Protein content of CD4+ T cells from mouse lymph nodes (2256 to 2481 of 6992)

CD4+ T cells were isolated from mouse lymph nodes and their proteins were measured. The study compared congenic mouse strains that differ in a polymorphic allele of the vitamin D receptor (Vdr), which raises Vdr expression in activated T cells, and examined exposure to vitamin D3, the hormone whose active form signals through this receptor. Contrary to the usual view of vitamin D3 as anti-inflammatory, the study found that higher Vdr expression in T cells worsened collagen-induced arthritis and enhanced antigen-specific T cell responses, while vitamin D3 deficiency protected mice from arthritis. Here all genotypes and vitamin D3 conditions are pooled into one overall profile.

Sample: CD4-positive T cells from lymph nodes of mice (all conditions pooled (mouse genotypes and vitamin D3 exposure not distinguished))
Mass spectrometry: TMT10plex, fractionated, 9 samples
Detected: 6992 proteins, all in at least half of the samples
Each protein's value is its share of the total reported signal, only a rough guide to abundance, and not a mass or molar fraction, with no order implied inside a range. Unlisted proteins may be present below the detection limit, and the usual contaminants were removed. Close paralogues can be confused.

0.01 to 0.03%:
Acaa1a (3-ketoacyl-CoA thiolase A, peroxisomal) [Q921H8]
Acbd3 (Golgi resident protein GCP60) [Q8BMP6]
Acot2 (Acyl-coenzyme A thioesterase 2, mitochondrial) [Q9QYR9]
Aftph (Aftiphilin) [Q80WT5]
Ahcyl2 (Putative adenosylhomocysteinase 3) [Q68FL4]
Akna (Microtubule organization protein AKNA) [Q80VW7]
Alad (Delta-aminolevulinic acid dehydratase) [P10518]
Aldh7a1 (Alpha-aminoadipic semialdehyde dehydrogenase) [Q9DBF1]
Anapc7 (Anaphase-promoting complex subunit 7) [Q9WVM3]
Ankhd1 (Ankyrin repeat and KH domain containing 1) [E9PUR0]
Apbb1ip (Amyloid beta A4 precursor protein-binding family B member 1-interacting protein) [Q8R5A3]
Arf5 (ADP-ribosylation factor 5) [P84084]
Arfip1 (Arfaptin-1) [G5E8V9]
Arhgap18 (Rho GTPase-activating protein 18) [Q8K0Q5]
Arhgap4 (Rho GTPase activating protein 4) [B1AUY3]
Arid1b (AT-rich interactive domain-containing protein 1B) [E9Q4N7]
Arid4a (AT-rich interactive domain-containing protein 4A) [F8VPQ2]
Arid5a (AT-rich interactive domain-containing protein 5A) [Q3U108]
Arl3 (ADP-ribosylation factor-like protein 3) [Q9WUL7]
Arl8b (ADP-ribosylation factor-like protein 8B) [Q9CQW2]
Aspscr1 (Tether containing UBX domain for GLUT4) [Q8VBT9]
Atf7ip (Activating transcription factor 7-interacting protein 1) [Q7TT18]
Atg2b (Autophagy-related protein 2 homolog B) [Q80XK6]
Atp5mg (ATP synthase F(0) complex subunit g, mitochondrial) [Q9CPQ8]
Atp5mk (ATP synthase F(0) complex subunit k, mitochondrial) [Q78IK2]
Bcas2 (Pre-mRNA-splicing factor SPF27) [Q9D287]
Bin1 (Myc box-dependent-interacting protein 1) [O08539]
Blm (RecQ-like DNA helicase BLM) [O88700]
Bpnt1 (3'(2'),5'-bisphosphate nucleotidase 1) [Q9Z0S1]
Card11 (Caspase recruitment domain-containing protein 11) [Q8CIS0]
Casp8ap2 (CASP8-associated protein 2) [Q9WUF3]
Ccdc124 (Coiled-coil domain-containing protein 124) [Q9D8X2]
Ccdc137 (Coiled-coil domain-containing protein 137) [Q8R0K4]
Ccdc50 (Coiled-coil domain-containing protein 50) [Q810U5]
Ccdc9 (Coiled-coil domain-containing protein 9) [Q8VC31]
Cd3e (T-cell surface glycoprotein CD3 epsilon chain) [P22646]
Cd3g (T-cell surface glycoprotein CD3 gamma chain) [P11942]
Cd47 (Leukocyte surface antigen CD47) [Q61735]
Cd84 (SLAM family member 5) [Q18PI6]
Cep192 (Centrosomal protein 192) [E9Q4Y4]
Chd1l (Chromodomain-helicase-DNA-binding protein 1-like) [Q9CXF7]
Chmp1b1 (Charged multivesicular body protein 1B1) [Q99LU0]
Cip2a (Protein CIP2A) [Q8BWY9]
Cog2 (Conserved oligomeric Golgi complex subunit 2) [Q921L5]
Cope (Coatomer subunit epsilon) [O89079]
Cr1l (Complement component receptor 1-like protein) [Q64735]
Crlf3 (Cytokine receptor-like factor 3) [Q9Z2L7]
Ctc1 (CST complex subunit CTC1) [Q5SUQ9]
Cwc27 (Spliceosome-associated protein CWC27 homolog) [Q3TKY6]
Cyp51a1 (Lanosterol 14-alpha demethylase) [Q8K0C4]
Dapl1 (Death-associated protein-like 1) [Q9D757]
Ddx31 (ATP-dependent DNA helicase DDX31) [Q6NZQ2]
Ddx55 (ATP-dependent RNA helicase DDX55) [Q6ZPL9]
Dimt1 (Dimethyladenosine transferase) [Q9D0D4]
Dpp4 (Dipeptidyl peptidase 4) [P28843]
Emd (Emerin) [O08579]
Ep400 (E1A-binding protein p400) [Q8CHI8]
Erbin (Erbin) [Q80TH2]
Ercc6l (DNA excision repair protein ERCC-6-like) [Q8BHK9]
Esco2 (N-acetyltransferase ESCO2) [Q8CIB9]
Exoc2 (Exocyst complex component 2) [Q9D4H1]
Exosc9 (Exosome complex component RRP45) [Q9JHI7]
Faf2 (FAS-associated factor 2) [Q3TDN2]
Fam98b (Protein FAM98B) [Q80VD1]
Focad (Focadhesin) [A2AKG8]
Gimap5 (GTPase IMAP family member 5) [Q8BWF2]
Glipr2 (Golgi-associated plant pathogenesis-related protein 1) [Q9CYL5]
Glul (Glutamine synthetase) [P15105]
Gmeb2 (Glucocorticoid modulatory element-binding protein 2) [P58929]
Gng5 (Guanine nucleotide-binding protein G(I)/G(S)/G(O) subunit gamma-5) [Q80SZ7]
Gnpnat1 (Glucosamine 6-phosphate N-acetyltransferase) [Q9JK38]
Golga5 (Golgin subfamily A member 5) [Q9QYE6]
Gpkow (G-patch domain and KOW motifs-containing protein) [Q56A08]
Gsdmd (Gasdermin-D) [Q9D8T2]
Gsk3b (Glycogen synthase kinase-3 beta) [Q9WV60]
Guk1 (Guanylate kinase) [Q64520]
H2az2/H2az1 (Histone H2A.V) [Q3THW5]
Hsd17b10 (3-hydroxyacyl-CoA dehydrogenase type-2) [O08756]
Hsdl2 (Hydroxysteroid dehydrogenase-like protein 2) [Q2TPA8]
Ikzf3 (Zinc finger protein Aiolos) [O08900]
Ints11 (Integrator complex subunit 11) [Q9CWS4]
Ints14 (Integrator complex subunit 14) [Q8R3P6]
Ints6 (Integrator complex subunit 6) [Q6PCM2]
Irag2 (Inositol 1,4,5-triphosphate receptor associated 2) [Q60664]
Irf3 (Interferon regulatory factor 3) [P70671]
Ist1 (IST1 homolog) [Q9CX00]
Isyna1 (Inositol-3-phosphate synthase 1) [Q9JHU9]
Itk (Tyrosine-protein kinase ITK/TSK) [Q03526]
Jpt1 (Jupiter microtubule associated homolog 1) [P97825]
Kdm5c (Lysine-specific demethylase 5C) [P41230]
Kif3b (Kinesin-like protein KIF3B) [Q61771]
Kpna2 (Importin subunit alpha-1) [P52293]
Kti12 (Protein KTI12 homolog) [Q9D1R2]
Lars2 (Probable leucine--tRNA ligase, mitochondrial) [Q8VDC0]
Lemd2 (LEM domain-containing protein 2) [Q6DVA0]
Lpcat3 (Lysophospholipid acyltransferase 5) [Q91V01]
Lrch3 (DISP complex protein LRCH3) [Q8BVU0]
Lsg1 (Large subunit GTPase 1 homolog) [Q3UM18]
Map2k3 (Dual specificity mitogen-activated protein kinase kinase 3) [O09110]
Mapk3 (Mitogen-activated protein kinase 3) [Q63844]
Med17 (Mediator of RNA polymerase II transcription subunit 17) [Q8VCD5]
Metap2 (Methionine aminopeptidase 2) [O08663]
Mga (MAX gene-associated protein) [A2AWL7]
Mkrn2 (E3 ubiquitin-protein ligase makorin-2) [Q9ERV1]
Mms19 (MMS19 nucleotide excision repair protein homolog) [Q9D071]
Mrpl12 (Large ribosomal subunit protein bL12m) [Q9DB15]
Mrpl46 (Large ribosomal subunit protein mL46) [Q9EQI8]
Msto1 (Protein misato homolog 1) [Q2YDW2]
Mtx1 (Metaxin-1) [P47802]
Ncoa5 (Nuclear receptor coactivator 5) [Q91W39]
Ncor2 (Nuclear receptor corepressor 2) [Q9WU42]
Ndc1 (Nucleoporin NDC1) [Q8VCB1]
Ndrg2 (Protein NDRG2) [Q9QYG0]
Ndufb5 (NADH dehydrogenase [ubiquinone] 1 beta subcomplex subunit 5, mitochondrial) [Q9CQH3]
Ndufs8 (NADH dehydrogenase [ubiquinone] iron-sulfur protein 8, mitochondrial) [Q8K3J1]
Nek9 (Serine/threonine-protein kinase Nek9) [Q8K1R7]
Nmd3 (60S ribosomal export protein NMD3) [Q99L48]
Nme1 (Nucleoside diphosphate kinase A) [P15532]
Nsd1 (Histone-lysine N-methyltransferase, H3 lysine-36 specific) [O88491]
Nt5c2 (Cytosolic purine 5'-nucleotidase) [Q3V1L4]
Nt5c3a (Cytosolic 5'-nucleotidase 3A) [Q9D020]
Nt5dc1 (5'-nucleotidase domain-containing protein 1) [Q8C5P5]
Nucb1 (Nucleobindin-1) [Q02819]
Otud4 (OTU domain-containing protein 4) [B2RRE7]
Pccb (Propionyl-CoA carboxylase beta chain, mitochondrial) [Q99MN9]
Pdcd5 (Programmed cell death protein 5) [P56812]
Pdk1 ([Pyruvate dehydrogenase (acetyl-transferring)] kinase isozyme 1, mitochondrial) [Q8BFP9]
Pfdn5 (Prefoldin subunit 5) [Q9WU28]
Phpt1 (14 kDa phosphohistidine phosphatase) [Q9DAK9]
Pmvk (Phosphomevalonate kinase) [Q9D1G2]
Polr1b (DNA-directed RNA polymerase I subunit RPA2) [P70700]
Polr2e (DNA-directed RNA polymerases I, II, and III subunit RPABC1) [Q80UW8]
Polr3b (DNA-directed RNA polymerase III subunit RPC2) [P59470]
Ppm1b (Protein phosphatase 1B) [P36993]
Ppp2r1b (Serine/threonine-protein phosphatase 2A 65 kDa regulatory subunit A beta isoform) [Q7TNP2]
Ppt1 (Palmitoyl-protein thioesterase 1) [O88531]
Prcc (Papillary Renal Cell carcinoma (Translocation-associated)) [Q9EQC8]
Prdx5 (Peroxiredoxin-5, mitochondrial) [P99029]
Prkaa1 (5'-AMP-activated protein kinase catalytic subunit alpha-1) [Q5EG47]
Prkar2a (cAMP-dependent protein kinase type II-alpha regulatory subunit) [P12367]
Prpsap2 (Phosphoribosyl pyrophosphate synthase-associated protein 2) [Q8R574]
Psap (Prosaposin) [Q61207]
Pwp1 (Periodic tryptophan protein 1 homolog) [Q99LL5]
Pxn (Paxillin) [Q8VI36]
Pym1 (Partner of Y14 and mago) [Q8CHP5]
Q3TQI7 (Splicing factor C9orf78 homolog)
Rab18 (Ras-related protein Rab-18) [P35293]
Rab35 (Ras-related protein Rab-35) [Q6PHN9]
Rbck1 (RanBP-type and C3HC4-type zinc finger-containing protein 1) [Q9WUB0]
Rbl1 (Retinoblastoma-like protein 1) [Q64701]
Rbm7 (RNA-binding protein 7) [Q9CQT2]
Reps1 (RalBP1-associated Eps domain-containing protein 1) [O54916]
Rnaseh2a (Ribonuclease H2 subunit A) [Q9CWY8]
Rnps1 (RNA-binding protein with serine-rich domain 1) [Q99M28]
Rpia (Ribose-5-phosphate isomerase) [P47968]
Rps29 (Small ribosomal subunit protein uS14) [P62274]
Rragc (Ras-related GTP-binding protein C) [Q99K70]
Rrp8 (Ribosomal RNA-processing protein 8) [Q9DB85]
Rsbn1l (Round spermatid basic protein 1-like) [D3Z0K6]
Sacs (Sacsin) [Q9JLC8]
Sec24b (SEC24 homolog B, COPII coat complex component) [Q80ZX0]
Selenoh (Selenoprotein H) [Q3UQA7]
Senp7 (Sentrin-specific protease 7) [Q8BUH8]
Sfxn3 (Sideroflexin-3) [Q91V61]
Skic2 (Superkiller complex protein 2) [Q6NZR5]
Slc16a1 (Monocarboxylate transporter 1) [P53986]
Slc1a5 (Neutral amino acid transporter B(0)) [P51912]
Slc25a20 (Mitochondrial carnitine/acylcarnitine carrier protein) [Q9Z2Z6]
Slc38a1 (Sodium-coupled neutral amino acid symporter 1) [Q8K2P7]
Slc39a7 (Zinc transporter SLC39A7) [Q31125]
Smndc1 (Survival of motor neuron-related-splicing factor 30) [Q8BGT7]
Smpd4 (Sphingomyelin phosphodiesterase 4) [Q6ZPR5]
Smyd5 (Protein-lysine N-trimethyltransferase SMYD5) [Q3TYX3]
Snrpg (Small nuclear ribonucleoprotein G) [P62309]
Snx27 (Sorting nexin-27) [Q3UHD6]
Snx9 (Sorting nexin-9) [Q91VH2]
Sp100 (Nuclear autoantigen Sp-100) [O35892]
Spag7 (Sperm-associated antigen 7) [Q7TNE3]
Spart (Spartin) [Q8R1X6]
Spn (Leukosialin) [P15702]
Srgap2 (SLIT-ROBO Rho GTPase-activating protein 2) [Q91Z67]
Srp14 (Signal recognition particle 14 kDa protein) [P16254]
Srp9 (Signal recognition particle 9 kDa protein) [P49962]
Ssr4 (Translocon-associated protein subunit delta) [Q62186]
Stag1 (Cohesin subunit SA-1) [Q9D3E6]
Stap1 (Signal-transducing adaptor protein 1) [Q9JM90]
Stx11 (Syntaxin-11) [Q9D3G5]
Syne3 (Nesprin-3) [Q4FZC9]
Tarbp1 (tRNA (guanosine(18)-2'-O)-methyltransferase TARBP1) [E9Q368]
Tax1bp1 (Tax1-binding protein 1 homolog) [Q3UKC1]
Thada (tRNA (32-2'-O)-methyltransferase regulator THADA) [A8C756]
Thg1l (Probable tRNA(His) guanylyltransferase) [Q9CY52]
Tln2 (Talin-2) [Q71LX4]
Tm9sf2 (Transmembrane 9 superfamily member 2) [P58021]
Tm9sf4 (Transmembrane 9 superfamily member 4) [Q8BH24]
Tmed7 (Transmembrane emp24 domain-containing protein 7) [D3YZZ5]
Tmem209 (Transmembrane protein 209) [Q8BRG8]
Tmem43 (Transmembrane protein 43) [Q9DBS1]
Tmsb10/Tmsb4x (Thymosin beta-10) [Q6ZWY8]
Tnfaip3 (Tumor necrosis factor alpha-induced protein 3) [Q60769]
Tomm5 (Mitochondrial import receptor subunit TOM5 homolog) [B1AXP6]
Trmt11 (tRNA (guanine(10)-N(2))-methyltransferase TRMT11) [Q9CWH5]
Ttc38 (Tetratricopeptide repeat protein 38) [A3KMP2]
Tubgcp2 (Gamma-tubulin complex component 2) [Q921G8]
Tut1 (Speckle targeted PIP5K1A-regulated poly(A) polymerase) [Q8R3F9]
Ube2d3 (Ubiquitin-conjugating enzyme E2 D3) [P61079]
Ube3c (Ubiquitin-protein ligase E3C) [Q80U95]
Ube4b (Ubiquitin conjugation factor E4 B) [Q9ES00]
Ublcp1 (Ubiquitin-like domain-containing CTD phosphatase 1) [Q8BGR9]
Ubr1 (E3 ubiquitin-protein ligase UBR1) [O70481]
Ubr7 (Putative E3 ubiquitin-protein ligase UBR7) [Q8BU04]
Ubxn4 (UBX domain-containing protein 4) [Q8VCH8]
Ufsp2 (Ufm1-specific protease 2) [Q99K23]
Unc13d (Protein unc-13 homolog D) [B2RUP2]
Upf3b (UPF3 regulator of nonsense transcripts homolog B (yeast)) [Q3ULL6]
Uri1 (Unconventional prefoldin RPB5 interactor) [Q3TLD5]
Washc2 (WASH complex subunit 2) [Q6PGL7]
Xpo4 (Exportin-4) [Q9ESJ0]
Ythdc1 (YTH domain-containing protein 1) [E9Q5K9]
Ythdc2 (3'-5' RNA helicase YTHDC2) [B2RR83]
Zbp1 (Z-DNA-binding protein 1) [Q9QY24]
Zmym4 (Zinc finger MYM-type protein 4) [A2A791]
Znf280c (Zinc finger protein 280C) [Q6P3Y5]
Znf598 (E3 ubiquitin-protein ligase ZNF598) [Q80YR4]
Znf622 (Cytoplasmic 60S subunit biogenesis factor ZNF622) [Q91VY9]
Zpr1 (Zinc finger protein ZPR1) [Q62384]